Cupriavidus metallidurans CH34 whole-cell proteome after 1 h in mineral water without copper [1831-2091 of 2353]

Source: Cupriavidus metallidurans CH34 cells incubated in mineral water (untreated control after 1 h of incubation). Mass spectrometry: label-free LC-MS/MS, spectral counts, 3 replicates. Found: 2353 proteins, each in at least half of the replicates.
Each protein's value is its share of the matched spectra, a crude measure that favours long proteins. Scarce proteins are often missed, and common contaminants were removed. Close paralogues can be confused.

rank,gene,description,amount (ppm),found in
1831,Rmet_5107,Enoyl-CoA hydratase,53,3/3
1832,Rmet_1925,Uncharacterized protein,53,3/3
1833,Rmet_0797,Sugar ATP binding abc transporter protein ATPase component: CUT2 family,53,3/3
1834,mqo,Probable malate:quinone oxidoreductase,53,3/3
1835,Rmet_3970,Putative chemotaxis signal transduction protein (CheW),53,3/3
1836,Rmet_5771,Enoyl-CoA hydratase/isomerase,53,3/3
1837,Rmet_3187,FUSC-like domain-containing protein,53,3/3
1838,Rmet_5358,Putative Acyl-CoA dehydrogenase,53,3/3
1839,Rmet_3696,Peptidase M20,53,3/3
1840,Rmet_0158,Aldehyde dehydrogenase,53,3/3
1841,Rmet_1136,Major facilitator superfamily (MFS_1) transporter and phospholipid/glycerol acyltransferase,53,3/3
1842,Rmet_4835,Peptidoglycan glycosyltransferase,53,3/3
1843,tolR,Membrane spanning protein in TolA-TolQ-TolR complex,53,3/3
1844,Rmet_2237,Nucleoside diphosphate hydrolase protein (NUDIX),53,3/3
1845,kdpE,"Two component transcriptional regulator, winged helix family",53,3/3
1846,Rmet_2372,Putative hydroxyacylglutathione hydrolase,53,3/3
1847,cysE,Serine O-acetyltransferase,53,3/3
1848,atzB,"Putative hydroxydechloroatrazine ethylaminohydrolase, AtzB (Hydroxyatrazine hydrolase)",53,3/3
1849,Rmet_2344,Putative excisionase,53,3/3
1850,Rmet_5097,Dihydrodipicolinate synthetase,53,3/3
1851,ftsQ,Cell division protein FtsQ,53,3/3
1852,Rmet_5938,Rhodanese domain-containing protein,52,3/3
1853,Rmet_2766,DUF3305 domain-containing protein,52,3/3
1854,Rmet_3581,"Putative multidrug RND transporter, membrane fusion protein (AcrA-MtdA-HylD family)",52,3/3
1855,uspA11,"UspA, universal stress protein (Tn6050)",52,3/3
1856,Rmet_0128,Ferric uptake regulation protein,52,3/3
1857,hemN,Coproporphyrinogen-III oxidase,52,3/3
1858,sirA,"Sulfurtransferase, predicted redox protein, regulator of disulfide-bond formation",52,3/3
1859,Rmet_5749,Putative transcriptional regulator (PadR-like family),52,3/3
1860,phyA,Phenol hydroxylase P1 protein (Phenol 2-monooxygenase P1 component),52,3/3
1861,Rmet_0799,"Putative ABC-type transporter, permease component: QAT family",52,3/3
1862,Rmet_0626,Rhs element Vgr protein,52,3/3
1863,pdhB,"Putative oxidoreductase (Puryvate dehydrogenase E1 component, beta subunit)",52,3/3
1864,aapP,Amino-acid transporter subunit ATP-binding component of ABC superfamily,52,3/3
1865,Rmet_1694,Autotransporter domain-containing protein,52,3/3
1866,Rmet_1311,Ferredoxin--NAD(+) reductase (FAD/NAD(P)-binding region)(Belongs to CMGI-2),52,3/3
1867,ispH,4-hydroxy-3-methylbut-2-enyl diphosphate reductase,52,2/3
1868,Rmet_3647,Dodecin domain-containing protein,52,3/3
1869,hmzR,"Two component heavy metal response transcriptional DNA binding regulator, winged helix family",52,2/3
1870,paaI,Phenylacetate pathway hotdog-fold thioesterase,48,3/3
1871,Rmet_4070,"Transcriptional regulator, LysR family",48,2/3
1872,tgt,Queuine tRNA-ribosyltransferase,48,3/3
1873,Rmet_0066,DUF979 domain-containing protein,48,3/3
1874,Rmet_4547,Outer membrane porin signal peptide protein,48,3/3
1875,Rmet_2343,PINc domain-containing protein,48,3/3
1876,cls,Cardiolipin synthase A,48,3/3
1877,Rmet_0065,DUF969 domain-containing protein,48,3/3
1878,lpxL,Lauroyl/myristoyl acyltransferase,48,3/3
1879,ybgC,Acyl-CoA thioesterase,47,3/3
1880,kgtP,Alpha-ketoglutarate transporter,47,3/3
1881,Rmet_4376,Ketoacyl_synth_N domain-containing protein,47,3/3
1882,Rmet_3707,"Transcriptional regulator, LysR family",47,3/3
1883,Rmet_1732,"Transcriptional regulator, AraC family",47,3/3
1884,dmpH,4-oxalocrotonate decarboxylase (Protein belongs to CMGI-2),47,3/3
1885,Rmet_6082,PD-(D/E)XK nuclease superfamily protein,47,3/3
1886,Rmet_6271,HEPN_AbiU2 domain-containing protein,47,3/3
1887,Rmet_2831,Uncharacterized protein,47,3/3
1888,cheA,Chemotaxis protein CheA,47,3/3
1889,Rmet_2910,GCN5-related N-acetyltransferase,47,3/3
1890,Rmet_0848,Abortive infection protein-like C-terminal domain-containing protein,47,3/3
1891,ptpA,Protein-tyrosine-phosphatase,47,3/3
1892,mdoH,Glucans biosynthesis glucosyltransferase H,47,3/3
1893,yejB,ABC superfamily transporter subunit (Permease component),47,3/3
1894,Rmet_4559,"Transcriptional regulator, AsnC family",47,3/3
1895,trpF,N-(5'-phosphoribosyl)anthranilate isomerase,47,3/3
1896,Rmet_1742,Putative glutamine amidotransferase,47,3/3
1897,Rmet_0837,Hydroxamate-type ferrisiderophore receptor,47,3/3
1898,xdhB,"Xanthine dehydrogenase, subunit B",47,3/3
1899,soxR,Transcriptional activator for superoxide response Fe-S center for redox-sensing (MerR family),47,3/3
1900,Rmet_3799,"Transcriptional regulator, LysR family",47,3/3
1901,Rmet_4353,"Transcriptional regulator, GntR family",47,3/3
1902,lexA,LexA repressor,47,3/3
1903,dppD1,Putative peptide transport fused subunits of ABC superfamily: ATP-binding components,47,3/3
1904,Rmet_3884,Putative transcriptional regulator,47,3/3
1905,Rmet_2575,Ste24 endopeptidase,47,3/3
1906,Rmet_4033,"Putative transcriptional regulator, LysR family",47,3/3
1907,Rmet_5103,Putative deaminase-reductase (RibD domain),47,3/3
1908,tomA3,Toluene hydroxylase P3 protein (Toluene 2-monooxygenase P3 component) (Protein belongs to CMGI-2),47,3/3
1909,tolA,TolA-related transport transmembrane protein,47,3/3
1910,proP,"Proline/glycine betaine transporter: Permease of the major facilitator superfamily (MFS) MFS transporter, MHS family",47,3/3
1911,Rmet_5338,Putative lipoprotein,47,3/3
1912,Rmet_0830,Acyl-CoA transferase/carnitine dehydratase,47,3/3
1913,prpR,Propionate catabolism activator,47,3/3
1914,mreC,Cell shape protein MreC,47,3/3
1915,Rmet_2580,Putative DNA-binding transcriptional regulator (LysR-type),47,3/3
1916,phyE,Phenol hydroxylase P5 protein (Phenol 2-monooxygenase P5 component),47,3/3
1917,Rmet_3680,Response regulator receiver domain protein (CheY-like),47,3/3
1918,mutM,Formamidopyrimidine-DNA glycosylase,47,3/3
1919,Rmet_1415,Aldehyde oxidase,47,3/3
1920,piuA,TonB-dependent siderophore receptor,47,3/3
1921,Rmet_3351,NYN domain-containing protein,47,2/3
1922,frc,Formyl-CoA:oxalate CoA-transferase,47,2/3
1923,Rmet_3642,YggT family protein,43,2/3
1924,Rmet_3486,Sodium/hydrogen exchanger family protein,42,3/3
1925,Rmet_0833,Transcriptional regulator (GntR family),42,3/3
1926,Rmet_0885,5-hydroxyisourate hydrolase,42,3/3
1927,pssA,CDP-diacylglycerol--serine O-phosphatidyltransferase,42,3/3
1928,Rmet_4873,Abasic site processing protein,42,3/3
1929,Rmet_1777,Putative Na/Pi cotransporter II-related,42,3/3
1930,ispE,4-diphosphocytidyl-2-C-methyl-D-erythritol kinase,42,3/3
1931,Rmet_4907,Putative isomerase/hydrolase putative Fumarylacetoacetate (FAA) hydrolase,42,3/3
1932,Rmet_3358,Multi-ubiquitin domain-containing protein,42,3/3
1933,Rmet_4721,Uncharacterized protein,42,3/3
1934,Rmet_1397,Type-4 uracil-DNA glycosylase,42,3/3
1935,livG7,"Leucine/isoleucine/valine ABC-like transporter, ATPase subunit",42,3/3
1936,Rmet_0337,"Putative regulatory protein, IclR family",42,3/3
1937,Rmet_5184,Putative esterase putative phenylacetic acid degradation-related,42,3/3
1938,Rmet_3828,"Metal-dependent phosphohydrolase, HD subdomain protein",42,3/3
1939,Rmet_1848,Ribulose-5-phosphate 4-epimerase or aldolase,42,3/3
1940,copR1,CopR regulator from the two components sensor/regulator family involved in Cu(II)/Cu(I) resistance,42,3/3
1941,Rmet_2600,"Regulatory protein, IclR family",42,2/3
1942,birA,Biotin--[biotin carboxyl-carrier protein] ligase,42,3/3
1943,yjgQ,Predicted permease,42,3/3
1944,nuoN,NADH-quinone oxidoreductase subunit N,42,3/3
1945,Rmet_2162,DUF4365 domain-containing protein,42,3/3
1946,Rmet_3586,Putative iron ABC transporter periplasmic solute-binding protein,42,3/3
1947,Rmet_1608,"Oxidoreductase, FAD linked, C-terminal domain protein",42,3/3
1948,Rmet_1308,Alcohol dehydrogenase GroES-like protein (Belongs to CMGI-2),42,3/3
1949,Rmet_4508,T3SS_YcgR_PilZN domain-containing protein,42,3/3
1950,Rmet_5617,Squalene/phytoene synthase,42,3/3
1951,aroK,Shikimate kinase,42,3/3
1952,Rmet_1579,Glutamine amidotransferase,42,3/3
1953,pilG,Type IV pilus response regulator PilG,42,3/3
1954,Rmet_4369,Major facilitator superfamily MFS_1,42,3/3
1955,hmzS,Putative Signal transduction histidine kinase,42,3/3
1956,Rmet_5386,Lipoprotein,42,3/3
1957,Rmet_0854,Non-specific serine/threonine protein kinase,42,3/3
1958,Rmet_0611,"Transcriptional regulator, TetR/AcrR-family",42,3/3
1959,Rmet_2729,"Glycosyl transferase, family 2",42,3/3
1960,Rmet_3716,Flavodoxin,42,3/3
1961,traC2,Single-stranded DNA-binding protein,42,3/3
1962,Rmet_5778,"Porin, Gram-negative type",42,3/3
1963,apaG,Protein ApaG,42,3/3
1964,pcaH,"Protocatechuate (Dihdydroxy benzoate) 3,4-dioxygenase, beta subunit",42,3/3
1965,viuB,"FAD-binding 9, siderophore-interacting protein",42,3/3
1966,Rmet_5054,Putative metalloprotease/Xaa-Pro dipeptidase type M24,42,3/3
1967,prfA,Peptide chain release factor 1,42,3/3
1968,Rmet_3853,HTH-type transcriptional regulator,42,3/3
1969,Rmet_1683,Putative transporter subunit: membrane component of ABC superfamily,42,3/3
1970,Rmet_5918,"Transcriptional regulator, IclR family",42,3/3
1971,Rmet_4357,"Transcriptional regulator, HTH GntR",42,3/3
1972,Rmet_1174,Histidine kinase,42,3/3
1973,Rmet_5391,PepSY domain-containing protein,42,3/3
1974,metH,Methionine synthase,42,2/3
1975,Rmet_3602,"Transcriptional regulator, MerR-family",42,3/3
1976,Rmet_5213,"Transcriptional regulator, GntR family",42,3/3
1977,rfaC,Lipopolysaccharide heptosyltransferase I,42,3/3
1978,ycaJ,Replication-associated recombination protein A,42,3/3
1979,Rmet_4860,Acyl-homoserine lactone acylase,42,3/3
1980,Rmet_2815,DUF934 domain-containing protein,42,3/3
1981,Rmet_3416,"Transcriptional regulator, LysR-family",42,2/3
1982,cyoB,Cytochrome o ubiquinol oxidase subunit I,42,3/3
1983,btuD,"ABC-type cobalamin transporter, ATPase component(BtuD)",37,3/3
1984,Rmet_1049,TGc domain-containing protein,37,3/3
1985,Rmet_4948,Putative short-chain dehydrogenase/reductase (SDR),37,3/3
1986,Rmet_2795,Enoyl-CoA hydratase/isomerase,37,3/3
1987,Rmet_4923,Putative thiol-disulfide isomerase/thioredoxin,37,3/3
1988,Rmet_3607,tRNA_anti-like,37,3/3
1989,uspA2,"Universal stress protein, UspA family (Protein belongs to CMGI-2)",37,2/3
1990,Rmet_2706,DUF1439 domain-containing protein,37,3/3
1991,Rmet_0919,Lipoprotein,37,3/3
1992,Rmet_1462,Putative membrane protein,37,3/3
1993,Rmet_5093,N-acyl-D-amino-acid deacylase,37,3/3
1994,Rmet_3947,DUF2950 domain-containing protein,37,3/3
1995,Rmet_4172,Ferritin-like domain-containing protein,37,3/3
1996,Rmet_2198,Acid-CoA ligase,37,3/3
1997,Rmet_2822,Putative arylformamidase,37,3/3
1998,nirF,"Cytochrome d1, heme region",37,3/3
1999,Rmet_1471,Uncharacterized protein,37,3/3
2000,repA,Replicase protein,37,3/3
2001,yfjG,Ribosome association toxin RatA,37,3/3
2002,ureE,Urease accessory protein UreE,37,3/3
2003,infA2,Translation initiation factor IF-1 2,37,3/3
2004,ubiX,Flavin prenyltransferase UbiX,37,3/3
2005,Rmet_4691,Putative permease,37,3/3
2006,fabB,3-oxoacyl-(Acyl carrier protein) synthase II,37,3/3
2007,Rmet_3596,Glucose-methanol-choline oxidoreductase,37,3/3
2008,Rmet_2978,"Flavin reductase-like, FMN-binding protein",37,3/3
2009,czcP,CzcP cation efflux P1-ATPase,37,3/3
2010,Rmet_0268,Cytochrome C oxidase subunit I,37,3/3
2011,Rmet_2433,23S rRNA accumulation protein YceD,37,3/3
2012,pelD,Uncharacterized protein,37,3/3
2013,dmpB,Metapyrocatechase,37,3/3
2014,Rmet_0804,"Putative membrane protease subunit, stomatin/prohibitin-like transmembrane protein",37,2/3
2015,miaA,tRNA dimethylallyltransferase,37,2/3
2016,Rmet_4413,Acetyl-CoA acetyltransferase (Thiolase),37,3/3
2017,Rmet_4190,Putative metalloproteinase (Zinc carboxypeptidase-related protein),37,3/3
2018,Rmet_5550,"Putative transcriptional regulator, GntR family",37,3/3
2019,pmi,Phosphomannose isomerase,37,3/3
2020,Rmet_1812,"Dioxygenase, iron-sulfur subunit",37,3/3
2021,Rmet_3061,UDP-N-acetylmuramate--alanine ligase,37,3/3
2022,macA,Maleylacetate reductase,37,3/3
2023,Rmet_2509,Alanyl-tRNA synthetase,37,3/3
2024,Rmet_2800,Putative inner membrane protein,37,3/3
2025,Rmet_4920,Putative phospholipid/glycerol acyltransferase,37,3/3
2026,Rmet_0368,Histidine triad (HIT) protein,37,3/3
2027,Rmet_2805,DUF2486 family protein,37,3/3
2028,corA1,"Mg2+ and Co2+ transporter, CorA-like protein",37,3/3
2029,Rmet_4137,ABC-type nitrate/sulfonate/bicarbonate transporter (Periplasmic component),37,3/3
2030,Rmet_2703,DUF5594 domain-containing protein,37,3/3
2031,Rmet_2371,Putative detoxifying sulphurtransferase inner membrane protein,37,3/3
2032,dapF,Diaminopimelate epimerase,37,3/3
2033,yggV,dITP/XTP pyrophosphatase,37,3/3
2034,Rmet_0397,"Transcriptional regulator, LysR-family",37,3/3
2035,napE,Putative periplasmic nitrate reductase,37,3/3
2036,Rmet_6323,Uncharacterized protein,37,3/3
2037,Rmet_4066,Methyltransf_11 domain-containing protein,37,3/3
2038,Rmet_2753,"Tripartite ATP-independent, C4-dicarboxylate transport system permease DctM large permease component",37,3/3
2039,Rmet_0596,Putative transmembrane transcriptional regulator (Anti-sigma factor),37,3/3
2040,torD,Formate dehydrogenase-specific chaperone,37,3/3
2041,zniC,Heavy metal cation tricomponent efflux outer membrane porin ZniC (CzcC-like),37,3/3
2042,glpD,"sn-glycerol-3-phosphate dehydrogenase, aerobic, FAD/NAD(P)-binding protein",37,3/3
2043,rsmG,Ribosomal RNA small subunit methyltransferase G,37,3/3
2044,bla,Beta-lactamase,37,3/3
2045,paaE,Beta-ketoadipyl CoA thiolase,37,3/3
2046,mnmG,tRNA uridine 5-carboxymethylaminomethyl modification enzyme MnmG,37,3/3
2047,yjgP,Lipopolysaccharide export system permease protein LptF,37,3/3
2048,gatA3,Amidase,37,3/3
2049,int,Tyrosine-based site-specific recombinase,37,3/3
2050,ftsB,Cell division protein FtsB,37,3/3
2051,Rmet_5219,Ysc84 domain-containing protein,36,2/3
2052,Rmet_3207,Aldehyde dehydrogenase (NAD(+)),36,3/3
2053,ihfA,Integration host factor subunit alpha,36,2/3
2054,Rmet_2639,Putative dinucleotide-utilizing enzyme involved in molybdopterin and thiamine biosynthesis,36,2/3
2055,Rmet_1937,Amidase,32,3/3
2056,alkK,Medium-chain-fatty-acid-CoA ligase (Medium-chain acyl-CoA synthetase),32,2/3
2057,Rmet_4006,Uncharacterized protein,32,3/3
2058,Rmet_2534,"Putative ATP-dependent transcriptional regulator, LuxR-family",32,3/3
2059,Rmet_4086,Uncharacterized protein,32,3/3
2060,Rmet_5776,Uncharacterized protein,32,2/3
2061,Rmet_0946,Putative acyl dehydratase with a MaoC-like domain,32,3/3
2062,Rmet_5901,AI-2E family transporter,32,3/3
2063,Rmet_5022,"ATP-dependent transcriptional regulator, MalT-like, LuxR family",32,3/3
2064,Rmet_6329,HNH endonuclease typeIV restriction enzyme,32,3/3
2065,phnG,Carbon-phosphorus lyase complex subunit,32,3/3
2066,Rmet_2167,TatD Mg-dependent-related deoxyribonuclease,32,3/3
2067,Rmet_5332,Sensor protein QseC,32,3/3
2068,Rmet_4843,"Putative ABC transporter, ATP binding component involved in iron transport",32,3/3
2069,Rmet_1562,Nucleotidyl transferase AbiEii/AbiGii toxin family protein,32,3/3
2070,Rmet_5199,Fumarylacetoacetate (FAA) hydrolase,32,3/3
2071,bzdR,Shikimate kinase,32,3/3
2072,Rmet_3059,Putative esterase,32,3/3
2073,Rmet_0882,Predicted xylanase/chitin deacetylase,32,3/3
2074,Rmet_4293,"NADPH:quinone reductase, Zinc-containing alcohol dehydrogenase superfamily",32,3/3
2075,Rmet_4301,L-aspartate oxidase,32,3/3
2076,Rmet_0839,(S)-2-hydroxy-acid oxidase 1,32,3/3
2077,Rmet_0196,GCN5-related N-acetyltransferase,32,3/3
2078,Rmet_5933,DUF3047 domain-containing protein,32,3/3
2079,Rmet_0602,ArsR family transcriptional regulator,32,3/3
2080,Rmet_1779,ATPase_2 domain-containing protein,32,3/3
2081,bzdA,Benzoate-CoA ligase family,32,3/3
2082,cspE,DNA-binding transcriptional repressor,32,3/3
2083,hutC,"Histidine utilization repressor (Transcriptional regulator, GntR family)",32,3/3
2084,Rmet_0122,Putative acetyltransferase,32,3/3
2085,pdxR,Transcriptional regulator with aminotransferase and DNA binding domains (Possibly involved in vitB6 biosynthesis),32,3/3
2086,Rmet_4077,"Putative TRAP transporter solute receptor, TAXI family",32,3/3
2087,Rmet_4822,YcaO domain-containing protein,32,3/3
2088,copR2,DNA-binding response regulator in two-component regulatory system with CopS,32,3/3
2089,Rmet_3629,"Transcriptional regulator, GntR family",32,3/3
2090,Rmet_3357,DNA-binding protein,31,3/3
2091,pqiB,Paraquat-inducible protein B,31,3/3